High-dose halofuginone in wild-type eIF2α mouse embryonic fibroblasts [1-163 of 327]

Fibroblasts from mouse embryos with wild-type eIF2α were treated for 5 hours with 200 nM halofuginone and compared with untreated cells. Halofuginone inhibits the prolyl-tRNA synthetase activity of EPRS. At high doses it slows bulk protein synthesis at the elongation step, largely regardless of eIF2α phosphorylation.

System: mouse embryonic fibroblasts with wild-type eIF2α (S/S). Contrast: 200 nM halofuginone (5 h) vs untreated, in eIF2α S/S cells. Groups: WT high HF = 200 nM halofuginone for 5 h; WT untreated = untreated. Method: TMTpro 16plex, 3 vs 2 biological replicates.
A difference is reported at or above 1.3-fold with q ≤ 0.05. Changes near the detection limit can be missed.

Of 7726 proteins compared, 3 were higher and 324 lower in “WT high HF” than in “WT untreated”.

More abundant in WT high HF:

| gene | name | fold | same direction in |
| --- | --- | --- | --- |
| Atf4 | Cyclic AMP-dependent transcription factor ATF-4 | 2-fold | 3/3 |
| Txnip | Thioredoxin-interacting protein | 1.6-fold | 3/3 |
| Lmod1 | Leiomodin-1 | 1.4-fold | 3/3 |

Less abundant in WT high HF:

| symbol | protein | fold | same direction in |
| --- | --- | --- | --- |
| Col1a1 | Collagen alpha-1(I) chain | 5-fold | 3/3 |
| Col1a2 | Collagen alpha-2(I) chain | 4.4-fold | 3/3 |
| Cst3 | Cystatin-C | 3.7-fold | 3/3 |
| Igfbp2 | Insulin-like growth factor-binding protein 2 | 3.6-fold | 3/3 |
| Zfand5 | AN1-type zinc finger protein 5 | 3.5-fold | 3/3 |
| Sparc | SPARC | 3.5-fold | 3/3 |
| Pclaf | PCNA-associated factor | 3.3-fold | 3/3 |
| Mrfap1 | MORF4 family-associated protein 1 | 3.1-fold | 3/3 |
| Rnf187 | E3 ubiquitin-protein ligase RNF187 | 3.1-fold | 3/3 |
| Fstl1 | Follistatin-related protein 1 | 3.1-fold | 3/3 |
| Lama4 | Laminin subunit alpha-4 | 3.1-fold | 3/3 |
| Tceal8 | Transcription elongation factor A protein-like 8 | 3.1-fold | 3/3 |
| Morf4l2 | Mortality factor 4-like protein 2 | 3-fold | 3/3 |
| Col5a2 | Collagen alpha-2(V) chain | 2.9-fold | 3/3 |
| Bgn | Biglycan | 2.8-fold | 3/3 |
| Col5a1 | Collagen alpha-1(V) chain | 2.7-fold | 3/3 |
| Col3a1 | Collagen alpha-1(III) chain | 2.6-fold | 3/3 |
| Rbis | Ribosomal biogenesis factor | 2.6-fold | 3/3 |
| Serf2/Serf1 | Small EDRK-rich factor 2 | 2.6-fold | 3/3 |
| Pcolce | Procollagen C-endopeptidase enhancer 1 | 2.5-fold | 3/3 |
| Fbxo5 | F-box only protein 5 | 2.5-fold | 3/3 |
| Cuedc2 | CUE domain-containing protein 2 | 2.5-fold | 3/3 |
| Pdcd4 | Programmed cell death protein 4 | 2.5-fold | 3/3 |
| Lox | Protein-lysine 6-oxidase | 2.5-fold | 3/3 |
| Ppp4r4 | Serine/threonine-protein phosphatase 4 regulatory subunit 4 | 2.5-fold | 3/3 |
| Chchd2 | Coiled-coil-helix-coiled-coil-helix domain-containing protein 2 | 2.4-fold | 3/3 |
| App | Amyloid-beta precursor protein | 2.4-fold | 3/3 |
| Itm2b | Integral membrane protein 2B | 2.4-fold | 3/3 |
| Ptx3 | Pentraxin-related protein PTX3 | 2.4-fold | 3/3 |
| Fbln5 | Fibulin-5 | 2.4-fold | 3/3 |
| Cdca4 | Cell division cycle-associated protein 4 | 2.4-fold | 3/3 |
| Tnfrsf12a | Tumor necrosis factor receptor superfamily member 12A | 2.4-fold | 3/3 |
| Cpe | Carboxypeptidase E | 2.4-fold | 3/3 |
| Pja1 | E3 ubiquitin-protein ligase Praja-1 | 2.3-fold | 3/3 |
| Dcaf15 | DDB1- and CUL4-associated factor 15 | 2.3-fold | 3/3 |
| Col11a1 | Collagen alpha-1(XI) chain | 2.3-fold | 3/3 |
| Cdca7 | Cell division cycle-associated protein 7 | 2.3-fold | 3/3 |
| Olfml2b | Olfactomedin-like protein 2B | 2.3-fold | 3/3 |
| Morf4l1 | Mortality factor 4-like protein 1 | 2.2-fold | 3/3 |
| Sdc4 | Syndecan-4 | 2.2-fold | 3/3 |
| Znf503 | Zinc finger protein 503 | 2.2-fold | 3/3 |
| Rtl8b | CAAX box 1 homolog A (Human) | 2.2-fold | 3/3 |
| Ptov1 | Prostate tumor-overexpressed gene 1 protein homolog | 2.2-fold | 3/3 |
| Il1rl1 | Interleukin-1 receptor-like 1 | 2.2-fold | 3/3 |
| Aebp1 | Adipocyte enhancer-binding protein 1 | 2.2-fold | 3/3 |
| Mns1 | Meiosis-specific nuclear structural protein 1 | 2.2-fold | 3/3 |
| Mmp2 | 72 kDa type IV collagenase | 2.2-fold | 3/3 |
| Marchf7 | E3 ubiquitin-protein ligase MARCHF7 | 2.2-fold | 3/3 |
| Il6st | Interleukin-6 receptor subunit beta | 2.2-fold | 3/3 |
| Clstn1 | Calsyntenin-1 | 2.2-fold | 3/3 |
| Timp1 | Metalloproteinase inhibitor 1 | 2.1-fold | 3/3 |
| Gmnn | Geminin | 2.1-fold | 3/3 |
| Cdc20 | Cell division cycle protein 20 homolog | 2.1-fold | 3/3 |
| Serpinf1 | Pigment epithelium-derived factor | 2.1-fold | 3/3 |
| Timm17a | Mitochondrial import inner membrane translocase subunit Tim17-A | 2.1-fold | 3/3 |
| Col6a2 | Collagen alpha-2(VI) chain | 2.1-fold | 3/3 |
| Tcaf1 | TRPM8 channel-associated factor 1 | 2-fold | 3/3 |
| Ccndbp1 | Cyclin-D1-binding protein 1 | 2-fold | 3/3 |
| Prelid1 | PRELI domain-containing protein 1, mitochondrial | 2-fold | 3/3 |
| Tmem59 | Transmembrane protein 59 | 2-fold | 3/3 |
| Tspyl1 | Testis-specific Y-encoded-like protein 1 | 2-fold | 3/3 |
| Il17ra | Interleukin-17 receptor A | 2-fold | 3/3 |
| Dkk3 | Dickkopf-related protein 3 | 2-fold | 3/3 |
| Col12a1 | Collagen alpha-1(XII) chain | 2-fold | 3/3 |
| Rfwd3 | E3 ubiquitin-protein ligase RFWD3 | 2-fold | 3/3 |
| Sod3 | Extracellular superoxide dismutase [Cu-Zn] | 2-fold | 3/3 |
| Col6a1 | Collagen alpha-1(VI) chain | 1.9-fold | 3/3 |
| Tmem176b | Transmembrane protein 176B | 1.9-fold | 3/3 |
| Aplp2 | Amyloid beta precursor like protein 2 | 1.9-fold | 3/3 |
| Pkp1 | Plakophilin-1 | 1.9-fold | 3/3 |
| Usp1 | Ubiquitin carboxyl-terminal hydrolase 1 | 1.9-fold | 3/3 |
| Rnf217 | E3 ubiquitin-protein ligase RNF217 | 1.9-fold | 3/3 |
| Akirin2 | Akirin-2 | 1.9-fold | 3/3 |
| Thbs1 | Thrombospondin-1 | 1.9-fold | 3/3 |
| Ncoa4 | Nuclear receptor coactivator 4 | 1.9-fold | 3/3 |
| Orc6 | Origin recognition complex subunit 6 | 1.8-fold | 3/3 |
| Trim35 | E3 ubiquitin-protein ligase TRIM35 | 1.8-fold | 3/3 |
| Mlf2 | Myeloid leukemia factor 2 | 1.8-fold | 3/3 |
| Odf2 | Outer dense fiber protein 2 | 1.8-fold | 3/3 |
| Megf6 | Multiple epidermal growth factor-like domains protein 6 | 1.8-fold | 3/3 |
| Pja2 | E3 ubiquitin-protein ligase Praja-2 | 1.8-fold | 3/3 |
| Znf706 | Zinc finger protein 706 | 1.8-fold | 3/3 |
| Ccn1 | CCN family member 1 | 1.8-fold | 3/3 |
| Gtf2ird1 | General transcription factor II-I repeat domain-containing protein 1 | 1.8-fold | 3/3 |
| Gnl3l | Guanine nucleotide-binding protein-like 3-like protein | 1.8-fold | 3/3 |
| Q3UUX7 | Uncharacterized protein C4orf46 homolog | 1.8-fold | 3/3 |
| Rlim | E3 ubiquitin-protein ligase RLIM | 1.8-fold | 3/3 |
| Masp1 | Mannan-binding lectin serine protease 1 | 1.8-fold | 3/3 |
| Ccnd1 | G1/S-specific cyclin-D1 | 1.7-fold | 3/3 |
| Cetn3 | Centrin-3 | 1.7-fold | 3/3 |
| Slf1 | SMC5-SMC6 complex localization factor protein 1 | 1.7-fold | 3/3 |
| Traip | E3 ubiquitin-protein ligase TRAIP | 1.7-fold | 3/3 |
| Cbx6 | Chromobox protein homolog 6 | 1.7-fold | 3/3 |
| Zdhhc18 | Palmitoyltransferase ZDHHC18 | 1.7-fold | 3/3 |
| Slit3 | Slit homolog 3 protein | 1.7-fold | 3/3 |
| Lamb2 | Laminin subunit beta-2 | 1.7-fold | 3/3 |
| Jdp2 | Jun dimerization protein 2 | 1.7-fold | 3/3 |
| Rrn3 | RNA polymerase I-specific transcription initiation factor RRN3 | 1.7-fold | 3/3 |
| Col5a3 | Adipocyte-specific protein 6 | 1.7-fold | 3/3 |
| Trim44 | Tripartite motif-containing protein 44 | 1.7-fold | 3/3 |
| Kctd10 | BTB/POZ domain-containing adapter for CUL3-mediated RhoA degradation protein 3 | 1.7-fold | 3/3 |
| Col6a3 | Collagen alpha-3(VI) chain | 1.7-fold | 3/3 |
| Fbh1 | F-box DNA helicase 1 | 1.7-fold | 3/3 |
| Ccn2 | CCN family member 2 | 1.7-fold | 3/3 |
| Btg3 | Protein BTG3 | 1.7-fold | 3/3 |
| Tgfbi | Transforming growth factor-beta-induced protein ig-h3 | 1.7-fold | 3/3 |
| Adamtsl4 | ADAMTS-like protein 4 | 1.7-fold | 3/3 |
| Ccnf | Cyclin-F | 1.7-fold | 3/3 |
| Fzr1 | Fizzy-related protein homolog | 1.7-fold | 3/3 |
| Lrp10 | Low-density lipoprotein receptor-related protein 10 | 1.7-fold | 3/3 |
| Dlc1 | Rho GTPase-activating protein 7 | 1.7-fold | 3/3 |
| Tnc | Tenascin | 1.7-fold | 3/3 |
| Jak1 | Tyrosine-protein kinase JAK1 | 1.7-fold | 3/3 |
| Klhdc2 | Kelch domain-containing protein 2 | 1.7-fold | 3/3 |
| Klhdc10 | Kelch domain-containing protein 10 | 1.7-fold | 3/3 |
| Zfp275 | Zinc finger protein 275 | 1.6-fold | 3/3 |
| Dusp11 | RNA/RNP complex-1-interacting phosphatase | 1.6-fold | 3/3 |
| Asf1b | Histone chaperone ASF1B | 1.6-fold | 3/3 |
| Sox4 | Transcription factor SOX-4 | 1.6-fold | 3/3 |
| Dusp14 | Dual specificity protein phosphatase 14 | 1.6-fold | 3/3 |
| Mxra8 | Matrix remodeling-associated protein 8 | 1.6-fold | 3/3 |
| Wnt5a | Protein Wnt-5a | 1.6-fold | 3/3 |
| Serpine1 | Plasminogen activator inhibitor 1 | 1.6-fold | 3/3 |
| Siva1 | Apoptosis regulatory protein Siva | 1.6-fold | 3/3 |
| Rad51 | DNA repair protein RAD51 homolog 1 | 1.6-fold | 3/3 |
| Nrg1 | Pro-neuregulin-1, membrane-bound isoform | 1.6-fold | 3/3 |
| Efemp2 | EGF-containing fibulin-like extracellular matrix protein 2 | 1.6-fold | 3/3 |
| Scoc | Short coiled-coil protein | 1.6-fold | 3/3 |
| Rnf149 | E3 ubiquitin-protein ligase RNF149 | 1.6-fold | 3/3 |
| Id4 | DNA-binding protein inhibitor ID-4 | 1.6-fold | 3/3 |
| Ggnbp2 | Gametogenetin-binding protein 2 | 1.6-fold | 3/3 |
| Rnf6 | E3 ubiquitin-protein ligase RNF6 | 1.6-fold | 3/3 |
| Tax1bp1 | Tax1-binding protein 1 homolog | 1.6-fold | 3/3 |
| Uck2 | Uridine-cytidine kinase 2 | 1.6-fold | 3/3 |
| Spop | Speckle-type POZ protein | 1.6-fold | 3/3 |
| Nus1 | Dehydrodolichyl diphosphate synthase complex subunit Nus1 | 1.6-fold | 3/3 |
| Rtf2 | Replication termination factor 2 | 1.6-fold | 3/3 |
| Ets1 | Protein C-ets-1 | 1.6-fold | 3/3 |
| Tbx15 | T-box transcription factor TBX15 | 1.6-fold | 3/3 |
| Pprc1 | Peroxisome proliferator-activated receptor gamma coactivator-related protein 1 | 1.6-fold | 3/3 |
| Zfp869 | Zinc finger protein 869 | 1.6-fold | 3/3 |
| Adamts1 | A disintegrin and metalloproteinase with thrombospondin motifs 1 | 1.6-fold | 3/3 |
| Sema3a | Semaphorin-3A | 1.6-fold | 3/3 |
| Smurf1 | E3 ubiquitin-protein ligase SMURF1 | 1.6-fold | 3/3 |
| Lrrc58 | Leucine-rich repeat-containing protein 58 | 1.6-fold | 3/3 |
| Maged1 | Melanoma-associated antigen D1 | 1.5-fold | 3/3 |
| Igsf10 | Immunoglobulin superfamily member 10 | 1.5-fold | 3/3 |
| Trpc4ap | Short transient receptor potential channel 4-associated protein | 1.5-fold | 3/3 |
| Tmem132a | Transmembrane protein 132A | 1.5-fold | 3/3 |
| Amot | Angiomotin | 1.5-fold | 3/3 |
| Sdf4 | 45 kDa calcium-binding protein | 1.5-fold | 3/3 |
| Thbs3 | Thrombospondin-3 | 1.5-fold | 3/3 |
| Antxr1 | Anthrax toxin receptor 1 | 1.5-fold | 3/3 |
| Ift57 | Intraflagellar transport protein 57 homolog | 1.5-fold | 3/3 |
| Fbxo11 | F-box only protein 11 | 1.5-fold | 3/3 |
| Mfsd1 | Lysosomal dipeptide transporter MFSD1 | 1.5-fold | 3/3 |
| Cdc7 | Cell division cycle 7-related protein kinase | 1.5-fold | 3/3 |
| Mtmr4 | Phosphatidylinositol-3,5-bisphosphate 3-phosphatase MTMR4 | 1.5-fold | 3/3 |
| Scd1/Scd3/Scd2 | Acyl-CoA desaturase 1 | 1.5-fold | 3/3 |
| Adipor1 | Adiponectin receptor protein 1 | 1.5-fold | 3/3 |

Decreases dominate, and many are extracellular matrix proteins: collagens I, III, V and XII, SPARC, biglycan, lysyl oxidase, procollagen C-endopeptidase enhancer and laminin alpha-4. Collagens are unusually rich in proline, so they may depend especially on charged prolyl-tRNA. Short-lived proliferation proteins such as PCLAF and FBXO5 also fall, which fits a general slowdown of synthesis, while ATF4 and TXNIP rise.